# Whole-cell proteome of human U2OS osteosarcoma cells (CRAMP1 wild-type control) (rows 1–362 of 8694)

Human U2OS osteosarcoma cells with intact CRAMP1 were lysed and their total protein content measured. They served as the unmodified reference in a study of CRAMP1, a little-characterised protein that promotes transcription of the histone H1 linker histone genes. Reduced H1 supply makes cells more sensitive to topoisomerase II inhibitor chemotherapy.

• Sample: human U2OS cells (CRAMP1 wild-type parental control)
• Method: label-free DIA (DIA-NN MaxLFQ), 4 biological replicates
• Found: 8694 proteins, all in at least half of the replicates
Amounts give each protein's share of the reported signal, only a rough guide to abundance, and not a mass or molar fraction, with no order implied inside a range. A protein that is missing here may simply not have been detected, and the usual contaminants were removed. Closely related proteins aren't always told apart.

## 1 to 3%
ACTB (Actin, cytoplasmic 1) [P60709]; GAPDH (Glyceraldehyde-3-phosphate dehydrogenase) [P04406]; HSP90AA1 (Heat shock protein HSP 90-alpha) [P07900]; TUBB (Tubulin beta chain) [P07437].

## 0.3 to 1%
ANXA2 (Annexin A2) [P07355]; EEF1A1/EEF1A1P5 (Elongation factor 1-alpha 1) [P68104]; EEF2 (Elongation factor 2) [P13639]; EIF4A1 (Eukaryotic initiation factor 4A-I) [P60842]; ENO1 (Alpha-enolase) [P06733]; GSTP1 (Glutathione S-transferase P) [P09211]; HSP90AB1 (Heat shock protein HSP 90-beta) [P08238]; HSPA8 (Heat shock cognate 71 kDa protein) [P11142].
HSPB1 (Heat shock protein beta-1) [P04792]; HSPE1 (10 kDa heat shock protein, mitochondrial) [P61604]; LDHA (L-lactate dehydrogenase A chain) [P00338]; LDHB (L-lactate dehydrogenase B chain) [P07195]; MIF (Macrophage migration inhibitory factor) [P14174]; MSN (Moesin) [P26038]; NME1 (Nucleoside diphosphate kinase A) [P15531]; PFN1 (Profilin-1) [P07737].
PGAM1 (Phosphoglycerate mutase 1) [P18669]; PGK1 (Phosphoglycerate kinase 1) [P00558]; PKM (Pyruvate kinase PKM) [P14618]; PRDX1 (Peroxiredoxin-1) [Q06830]; RPL27A (Large ribosomal subunit protein uL15) [P46776]; RPL4 (Large ribosomal subunit protein uL4) [P36578]; RPL6 (Large ribosomal subunit protein eL6) [Q02878]; RPSA (Small ribosomal subunit protein uS2) [P08865].
SLC25A5 (ADP/ATP translocase 2) [P05141]; TAGLN2 (Transgelin-2) [P37802]; TPI1 (Triosephosphate isomerase) [P60174]; TUBA4A (Tubulin alpha-4A chain) [P68366]; VIM (Vimentin) [P08670]; YWHAG (14-3-3 protein gamma) [P61981].

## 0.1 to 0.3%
ACTN1 (Alpha-actinin-1) [P12814]; AHCY (Adenosylhomocysteinase) [P23526]; AHNAK (Neuroblast differentiation-associated protein AHNAK) [Q09666]; AKR1A1 (Aldo-keto reductase family 1 member A1) [P14550]; ALDOA (Fructose-bisphosphate aldolase A) [P04075]; ANP32B (Acidic leucine-rich nuclear phosphoprotein 32 family member B) [Q92688]; ANXA1 (Annexin A1) [P04083]; ANXA5 (Annexin A5) [P08758]; ARF3 (ADP-ribosylation factor 3) [P61204]; ATP5F1A (ATP synthase F(1) complex subunit alpha, mitochondrial) [P25705]; ATP5F1B (ATP synthase F(1) complex subunit beta, mitochondrial) [P06576]; ATP5MF (ATP synthase F(0) complex subunit f, mitochondrial) [P56134]; ATP5MG (ATP synthase F(0) complex subunit g, mitochondrial) [O75964]; ATP5PO (ATP synthase peripheral stalk subunit OSCP, mitochondrial) [P48047]; CALB2 (Calretinin) [P22676]; CALR (Calreticulin) [P27797]; CAP1 (Adenylyl cyclase-associated protein 1) [Q01518]; CAPZA1 (F-actin-capping protein subunit alpha-1) [P52907]; CCT8 (T-complex protein 1 subunit theta) [P50990]; CLIC1 (Chloride intracellular channel protein 1) [O00299]; CLTC (Clathrin heavy chain 1) [Q00610].
CNDP2 (Cytosolic non-specific dipeptidase) [Q96KP4]; CS (Citrate synthase, mitochondrial) [O75390]; DDX5 (Probable ATP-dependent RNA helicase DDX5) [P17844]; DHRS2 (Dehydrogenase/reductase SDR family member 2, mitochondrial) [Q13268]; EEF1B2 (Elongation factor 1-beta) [P24534]; EEF1D (Elongation factor 1-delta) [P29692]; EEF1G (Elongation factor 1-gamma) [P26641]; EIF2S1 (Eukaryotic translation initiation factor 2 subunit 1) [P05198]; EIF5A (Eukaryotic translation initiation factor 5A-1) [P63241]; ERP29 (Endoplasmic reticulum resident protein 29) [P30040]; FABP5 (Fatty acid-binding protein 5) [Q01469]; FASN (Fatty acid synthase) [P49327]; FAU (Ubiquitin-like FUBI-ribosomal protein eS30 fusion protein) [P62861]; FLNA (Filamin-A) [P21333]; FLNC (Filamin-C) [Q14315]; G3BP1 (Ras GTPase-activating protein-binding protein 1) [Q13283]; G6PD (Glucose-6-phosphate 1-dehydrogenase) [P11413]; GDI2 (Rab GDP dissociation inhibitor beta) [P50395]; GOT2 (Aspartate aminotransferase, mitochondrial) [P00505]; GPI (Glucose-6-phosphate isomerase) [P06744]; H1-4 (Histone H1.4) [P10412].
H2BC11 (Histone H2B type 1-J) [P06899]; H4C1 (Histone H4) [P62805]; HADHA (Trifunctional enzyme subunit alpha, mitochondrial) [P40939]; HMGB1 (High mobility group protein B1) [P09429]; HNRNPD (Heterogeneous nuclear ribonucleoprotein D0) [Q14103]; HNRNPU (Heterogeneous nuclear ribonucleoprotein U) [Q00839]; HSP90B1 (Endoplasmin) [P14625]; HSPA1L (Heat shock 70 kDa protein 1-like) [P34931]; HSPA5 (Endoplasmic reticulum chaperone BiP) [P11021]; HSPA9 (Stress-70 protein, mitochondrial) [P38646]; HSPD1 (60 kDa heat shock protein, mitochondrial) [P10809]; IL18 (Interleukin-18) [Q14116]; IMPDH2 (Inosine-5'-monophosphate dehydrogenase 2) [P12268]; ITGB1 (Integrin beta-1) [P05556]; KPNA2 (Importin subunit alpha-1) [P52292]; KRT8 (Keratin, type II cytoskeletal 8) [P05787]; LGALS1 (Galectin-1) [P09382]; LRRC59 (Leucine-rich repeat-containing protein 59) [Q96AG4]; MCM5 (DNA replication licensing factor MCM5) [P33992]; MDH1 (Malate dehydrogenase, cytoplasmic) [P40925]; MDH2 (Malate dehydrogenase, mitochondrial) [P40926].
MT-CO2 (Cytochrome c oxidase subunit 2) [P00403]; MTHFD1 (C-1-tetrahydrofolate synthase, cytoplasmic) [P11586]; NME2 (Nucleoside diphosphate kinase B) [P22392]; NPM1 (Nucleophosmin) [P06748]; PA2G4 (Proliferation-associated protein 2G4) [Q9UQ80]; PABPC1 (Polyadenylate-binding protein 1) [P11940]; PAICS (Bifunctional phosphoribosylaminoimidazole carboxylase/phosphoribosylaminoimidazole succinocarboxamide synthetase) [P22234]; PCBP1 (Poly(rC)-binding protein 1) [Q15365]; PDIA6 (Protein disulfide-isomerase A6) [Q15084]; PHB1 (Prohibitin 1) [P35232]; PHB2 (Prohibitin-2) [Q99623]; PHGDH (D-3-phosphoglycerate dehydrogenase) [O43175]; PLEC (Plectin) [Q15149]; PPIA (Peptidyl-prolyl cis-trans isomerase A) [P62937]; PRDX2 (Peroxiredoxin-2) [P32119]; PRDX3 (Thioredoxin-dependent peroxide reductase, mitochondrial) [P30048]; PRDX6 (Peroxiredoxin-6) [P30041]; PSMA1 (Proteasome subunit alpha type-1) [P25786]; PSMB2 (Proteasome subunit beta type-2) [P49721]; PUF60 (Poly(U)-binding-splicing factor PUF60) [Q9UHX1]; RAB10 (Ras-related protein Rab-10) [P61026].
RACK1 (Small ribosomal subunit protein RACK1) [P63244]; RAN (GTP-binding nuclear protein Ran) [P62826]; RPL10 (Large ribosomal subunit protein uL16) [P27635]; RPL11 (Large ribosomal subunit protein uL5) [P62913]; RPL12 (Large ribosomal subunit protein uL11) [P30050]; RPL13 (Large ribosomal subunit protein eL13) [P26373]; RPL14 (Large ribosomal subunit protein eL14) [P50914]; RPL18 (Large ribosomal subunit protein eL18) [Q07020]; RPL19 (Large ribosomal subunit protein eL19) [P84098]; RPL21 (Large ribosomal subunit protein eL21) [P46778]; RPL23 (Large ribosomal subunit protein uL14) [P62829]; RPL24 (Large ribosomal subunit protein eL24) [P83731]; RPL26 (Large ribosomal subunit protein uL24) [P61254]; RPL27 (Large ribosomal subunit protein eL27) [P61353]; RPL35A (Large ribosomal subunit protein eL33) [P18077]; RPL39/RPL39P5 (Large ribosomal subunit protein eL39) [P62891]; RPL7 (Large ribosomal subunit protein uL30) [P18124]; RPL7A (Large ribosomal subunit protein eL8) [P62424]; RPL8 (Large ribosomal subunit protein uL2) [P62917]; RPLP0 (Large ribosomal subunit protein uL10) [P05388]; RPLP2 (Large ribosomal subunit protein P2) [P05387].
RPS12 (Small ribosomal subunit protein eS12) [P25398]; RPS13 (Small ribosomal subunit protein uS15) [P62277]; RPS16 (Small ribosomal subunit protein uS9) [P62249]; RPS17 (Small ribosomal subunit protein eS17) [P08708]; RPS18 (Small ribosomal subunit protein uS13) [P62269]; RPS20 (Small ribosomal subunit protein uS10) [P60866]; RPS23 (Small ribosomal subunit protein uS12) [P62266]; RPS25 (Small ribosomal subunit protein eS25) [P62851]; RPS27A (Ubiquitin-ribosomal protein eS31 fusion protein) [P62979]; RPS3 (Small ribosomal subunit protein uS3) [P23396]; RPS3A (Small ribosomal subunit protein eS1) [P61247]; RPS4X (Small ribosomal subunit protein eS4, X isoform) [P62701]; RPS6 (Small ribosomal subunit protein eS6) [P62753]; RPS7 (Small ribosomal subunit protein eS7) [P62081]; RPS9 (Small ribosomal subunit protein uS4) [P46781]; SAR1A (Small COPII coat GTPase SAR1A) [Q9NR31]; SNRPD3 (Small nuclear ribonucleoprotein Sm D3) [P62318]; SNRPE (Small nuclear ribonucleoprotein E) [P62304]; STIP1 (Stress-induced-phosphoprotein 1) [P31948]; STMN1 (Stathmin) [P16949]; TCP1 (T-complex protein 1 subunit alpha) [P17987].
TKT (Transketolase) [P29401]; TMSB4X (Thymosin beta-4) [P62328]; TUBA1A (Tubulin alpha-1A chain) [Q71U36]; TUBB4A (Tubulin beta-4A chain) [P04350]; TUBB6 (Tubulin beta-6 chain) [Q9BUF5]; UBE2I (SUMO-conjugating enzyme UBC9) [P63279]; VCP (Transitional endoplasmic reticulum ATPase) [P55072]; VDAC1 (Non-selective voltage-gated ion channel VDAC1) [P21796]; VDAC2 (Non-selective voltage-gated ion channel VDAC2) [P45880]; XRCC5 (X-ray repair cross-complementing protein 5) [P13010].

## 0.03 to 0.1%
ACAT1 (Acetyl-CoA acetyltransferase, mitochondrial) [P24752]; ACLY (ATP-citrate synthase) [P53396]; ALDH7A1 (Alpha-aminoadipic semialdehyde dehydrogenase) [P49419]; ANXA6 (Annexin A6) [P08133]; ANXA7 (Annexin A7) [P20073]; APC2 (Adenomatous polyposis coli protein 2) [O95996]; APRT (Adenine phosphoribosyltransferase) [P07741]; ARPC3 (Actin-related protein 2/3 complex subunit 3) [O15145]; ASNS (Asparagine synthetase [glutamine-hydrolyzing]) [P08243]; ATIC (Bifunctional purine biosynthesis protein ATIC) [P31939]; ATP1A1 (Sodium/potassium-transporting ATPase subunit alpha-1) [P05023]; ATP1B1 (Sodium/potassium-transporting ATPase subunit beta-1) [P05026]; ATP1B3 (Sodium/potassium-transporting ATPase subunit beta-3) [P54709]; BLMH (Bleomycin hydrolase) [Q13867]; BLVRB (Flavin reductase (NADPH)) [P30043]; CAD (Multifunctional protein CAD) [P27708]; CALM1/CALM2/CALM3 (Calmodulin-1) [P0DP23]; CANX (Calnexin) [P27824]; CAPZA2 (F-actin-capping protein subunit alpha-2) [P47755]; CARHSP1 (Calcium-regulated heat-stable protein 1) [Q9Y2V2]; CCT2 (T-complex protein 1 subunit beta) [P78371]; CCT3 (T-complex protein 1 subunit gamma) [P49368]; CCT4 (T-complex protein 1 subunit delta) [P50991]; CCT5 (T-complex protein 1 subunit epsilon) [P48643]; CCT6A (T-complex protein 1 subunit zeta) [P40227]; CCT7 (T-complex protein 1 subunit eta) [Q99832].
CRMP1 (Dihydropyrimidinase-related protein 1) [Q14194]; CSE1L (Exportin-2) [P55060]; CTSD (Cathepsin D) [P07339]; CUTA (Protein CutA) [O60888]; DARS1 (Aspartate--tRNA ligase, cytoplasmic) [P14868]; DBI (Acyl-CoA-binding protein) [P07108]; DDX39B (Spliceosome RNA helicase DDX39B) [Q13838]; DNAJA1 (DnaJ homolog subfamily A member 1) [P31689]; DNM1L (Dynamin-1-like protein) [O00429]; DPYSL2 (Dihydropyrimidinase-related protein 2) [Q16555]; EIF3A (Eukaryotic translation initiation factor 3 subunit A) [Q14152]; EIF3B (Eukaryotic translation initiation factor 3 subunit B) [P55884]; EIF3F (Eukaryotic translation initiation factor 3 subunit F) [O00303]; EIF4G1 (Eukaryotic translation initiation factor 4 gamma 1) [Q04637]; EIF4G2 (Eukaryotic translation initiation factor 4 gamma 2) [P78344]; EIF4H (Eukaryotic translation initiation factor 4H) [Q15056]; ENO2 (Gamma-enolase) [P09104]; ESD (S-formylglutathione hydrolase) [P10768]; ETF1 (Eukaryotic peptide chain release factor subunit 1) [P62495]; EZR (Ezrin) [P15311]; FDXR (NADPH:adrenodoxin oxidoreductase, mitochondrial) [P22570]; FEN1 (Flap endonuclease 1) [P39748]; FKBP10 (Peptidyl-prolyl cis-trans isomerase FKBP10) [Q96AY3]; FKBP4 (Peptidyl-prolyl cis-trans isomerase FKBP4) [Q02790]; FLNB (Filamin-B) [O75369]; FSCN1 (Fascin) [Q16658].
FUBP1 (Far upstream element-binding protein 1) [Q96AE4]; GANAB (Neutral alpha-glucosidase AB) [Q14697]; GARS1 (Glycine--tRNA ligase) [P41250]; GLO1 (Lactoylglutathione lyase) [Q04760]; GNAS (Guanine nucleotide-binding protein G(s) subunit alpha isoforms short) [P63092]; GSTO1 (Glutathione S-transferase omega-1) [P78417]; H2AC20/H2AC18 (Histone H2A type 2-C) [Q16777]; H2AC21 (Histone H2A type 2-B) [Q8IUE6]; HINT1 (Adenosine 5'-monophosphoramidase HINT1) [P49773]; HNRNPK (Heterogeneous nuclear ribonucleoprotein K) [P61978]; HNRNPM (Heterogeneous nuclear ribonucleoprotein M) [P52272]; HSD17B10 (3-hydroxyacyl-CoA dehydrogenase type-2) [Q99714]; HSPA1A/HSPA1B (Heat shock 70 kDa protein 1A) [P0DMV8]; HSPA4 (Heat shock 70 kDa protein 4) [P34932]; HSPA6 (Heat shock 70 kDa protein 6) [P17066]; IDH1 (Isocitrate dehydrogenase [NADP] cytoplasmic) [O75874]; ILF2 (Interleukin enhancer-binding factor 2) [Q12905]; KPNB1 (Importin subunit beta-1) [Q14974]; KRT18 (Keratin, type I cytoskeletal 18) [P05783]; LASP1 (LIM and SH3 domain protein 1) [Q14847]; LMNA (Prelamin-A/C) [P02545]; LRPPRC (Leucine-rich PPR motif-containing protein, mitochondrial) [P42704]; MAGEA4 (Melanoma-associated antigen 4) [P43358]; MAP4 (Microtubule-associated protein 4) [P27816]; MCM7 (DNA replication licensing factor MCM7) [P33993]; MYH9 (Myosin-9) [P35579].
NACA (Nascent polypeptide-associated complex subunit alpha, muscle-specific form) [E9PAV3]; NAMPT (Nicotinamide phosphoribosyltransferase) [P43490]; NASP (Nuclear autoantigenic sperm protein) [P49321]; NCL (Nucleolin) [P19338]; NONO (Non-POU domain-containing octamer-binding protein) [Q15233]; NPEPPS (Puromycin-sensitive aminopeptidase) [P55786]; NQO1 (NAD(P)H dehydrogenase [quinone] 1) [P15559]; NSDHL (Sterol-4-alpha-carboxylate 3-dehydrogenase, decarboxylating) [Q15738]; NUDC (Nuclear migration protein nudC) [Q9Y266]; NUDT21 (Cleavage and polyadenylation specificity factor subunit 5) [O43809]; OLA1 (Obg-like ATPase 1) [Q9NTK5]; P4HB (Protein disulfide-isomerase) [P07237]; PAFAH1B3 (Platelet-activating factor acetylhydrolase IB subunit alpha1) [Q15102]; PAGE2B/PAGE2 (Putative G antigen family E member 3) [Q5JRK9]; PALLD (Palladin) [Q8WX93]; PARP1 (Poly [ADP-ribose] polymerase 1) [P09874]; PCBP2 (Poly(rC)-binding protein 2) [Q15366]; PCNA (Proliferating cell nuclear antigen) [P12004]; PDIA3 (Protein disulfide-isomerase A3) [P30101]; PDXK (Pyridoxal kinase) [O00764]; PFDN2 (Prefoldin subunit 2) [Q9UHV9]; PGD (6-phosphogluconate dehydrogenase, decarboxylating) [P52209]; PGRMC1 (Membrane-associated progesterone receptor component 1) [O00264]; PGRMC2 (Membrane-associated progesterone receptor component 2) [O15173]; PPA1 (Inorganic pyrophosphatase) [Q15181]; PPA2 (Inorganic pyrophosphatase 2, mitochondrial) [Q9H2U2].
PPIB (Peptidyl-prolyl cis-trans isomerase B) [P23284]; PPP2R1A (Serine/threonine-protein phosphatase 2A 65 kDa regulatory subunit A alpha isoform) [P30153]; PPP3CA (Protein phosphatase 3 catalytic subunit alpha) [Q08209]; PRDX5 (Peroxiredoxin-5, mitochondrial) [P30044]; PRKDC (DNA-dependent protein kinase catalytic subunit) [P78527]; PSMA2 (Proteasome subunit alpha type-2) [P25787]; PSMA4 (Proteasome subunit alpha type-4) [P25789]; PSMA6 (Proteasome subunit alpha type-6) [P60900]; PSMB7 (Proteasome subunit beta type-7) [Q99436]; PSMC1 (26S proteasome regulatory subunit 4) [P62191]; PSMC2 (26S proteasome regulatory subunit 7) [P35998]; PSMC5 (26S proteasome regulatory subunit 8) [P62195]; PSMD2 (26S proteasome non-ATPase regulatory subunit 2) [Q13200]; PSME1 (Proteasome activator complex subunit 1) [Q06323]; PTBP1 (Polypyrimidine tract-binding protein 1) [P26599]; RAB5C (Ras-related protein Rab-5C) [P51148]; RAC1 (Ras-related C3 botulinum toxin substrate 1) [P63000]; RBBP7 (Histone-binding protein RBBP7) [Q16576]; RBM3 (RNA-binding protein 3) [P98179]; RCC2 (Protein RCC2) [Q9P258]; RECQL (ATP-dependent DNA helicase Q1) [P46063]; RNH1 (Ribonuclease inhibitor) [P13489]; RPL10A (Large ribosomal subunit protein uL1) [P62906]; RPL13A (Large ribosomal subunit protein uL13) [P40429]; RPL18A (Large ribosomal subunit protein eL20) [Q02543]; RPL22 (Large ribosomal subunit protein eL22) [P35268].
RPL28 (Large ribosomal subunit protein eL28) [P46779]; RPL3 (Large ribosomal subunit protein uL3) [P39023]; RPL31 (Large ribosomal subunit protein eL31) [P62899]; RPL32 (Large ribosomal subunit protein eL32) [P62910]; RPL34 (Large ribosomal subunit protein eL34) [P49207]; RPL5 (Large ribosomal subunit protein uL18) [P46777]; RPN1 (Dolichyl-diphosphooligosaccharide--protein glycosyltransferase subunit 1) [P04843]; RPS10 (Small ribosomal subunit protein eS10) [P46783]; RPS15A (Small ribosomal subunit protein uS8) [P62244]; RPS19 (Small ribosomal subunit protein eS19) [P39019]; RPS2 (Small ribosomal subunit protein uS5) [P15880]; RPS24 (Small ribosomal subunit protein eS24) [P62847]; RPS8 (Small ribosomal subunit protein eS8) [P62241]; RTCB (RNA-splicing ligase RtcB homolog) [Q9Y3I0]; RTN4 (Reticulon-4) [Q9NQC3]; RUVBL1 (RuvB-like 1) [Q9Y265]; SEC22B (Vesicle-trafficking protein SEC22b) [O75396]; SEC24C (Protein transport protein Sec24C) [P53992]; SET (Protein SET) [Q01105]; SF3B2 (Splicing factor 3B subunit 2) [Q13435]; SF3B3 (Splicing factor 3B subunit 3) [Q15393]; SFN (14-3-3 protein sigma) [P31947]; SHMT2 (Serine hydroxymethyltransferase, mitochondrial) [P34897]; SLC25A3 (Solute carrier family 25 member 3) [Q00325]; SLC25A6 (ADP/ATP translocase 3) [P12236]; SLC3A2 (Amino acid transporter heavy chain SLC3A2) [P08195].
SND1 (Staphylococcal nuclease domain-containing protein 1) [Q7KZF4]; SNRNP70 (U1 small nuclear ribonucleoprotein 70 kDa) [P08621]; SNRPD1 (Small nuclear ribonucleoprotein Sm D1) [P62314]; SNRPN (Small nuclear ribonucleoprotein-associated protein N) [P63162]; SRP14 (Signal recognition particle 14 kDa protein) [P37108]; SRSF3 (Serine/arginine-rich splicing factor 3) [P84103]; ST13 (Hsc70-interacting protein) [P50502]; SURF4 (Surfeit locus protein 4) [O15260]; TARS1 (Threonine--tRNA ligase 1, cytoplasmic) [P26639]; TFRC (Transferrin receptor protein 1) [P02786]; TLN1 (Talin-1) [Q9Y490]; TMEM109 (Voltage-gated monoatomic cation channel TMEM109) [Q9BVC6]; TNPO1 (Transportin-1) [Q92973]; TPT1 (Translationally-controlled tumor protein) [P13693]; TRAP1 (Heat shock protein 75 kDa, mitochondrial) [Q12931]; TRIM28 (Transcription intermediary factor 1-beta) [Q13263]; TUBB2B (Tubulin beta-2B chain) [Q9BVA1]; TUBB3 (Tubulin beta-3 chain) [Q13509]; TUFM (Elongation factor Tu, mitochondrial) [P49411]; TXNDC5 (Thioredoxin domain-containing protein 5) [Q8NBS9]; TXNRD1 (Thioredoxin reductase 1, cytoplasmic) [Q16881]; TYMS (Thymidylate synthase) [P04818]; UBA1 (Ubiquitin-like modifier-activating enzyme 1) [P22314]; UBE2L3 (Ubiquitin-conjugating enzyme E2 L3) [P68036]; UBE2N (Ubiquitin-conjugating enzyme E2 N) [P61088]; UBE2V1 (Ubiquitin-conjugating enzyme E2 variant 1) [Q13404].
UBE2V2 (Ubiquitin-conjugating enzyme E2 variant 2) [Q15819]; UFD1 (Ubiquitin recognition factor in ER-associated degradation protein 1) [Q92890]; UFM1 (Ubiquitin-fold modifier 1) [P61960]; UGP2 (UTP--glucose-1-phosphate uridylyltransferase) [Q16851]; USP5 (Ubiquitin carboxyl-terminal hydrolase 5) [P45974]; VCL (Vinculin) [P18206]; VDAC3 (Non-selective voltage-gated ion channel VDAC3) [Q9Y277]; XRCC6 (X-ray repair cross-complementing protein 6) [P12956]; YWHAE (14-3-3 protein epsilon) [P62258]; YWHAZ (14-3-3 protein zeta/delta) [P63104].

Glycolytic enzymes (GAPDH, LDHA, LDHB, ENO1, TPI1, PGK1), cytoskeletal proteins (actin, tubulins, profilin) and chaperones such as HSP90 and HSPA8 lead the list, as expected for a proliferating cultured line. Vimentin, moesin, galectin-1 and filamin-C fit the mesenchymal origin of these bone tumour cells. Values are each protein's share of the total measured protein signal, not absolute amounts.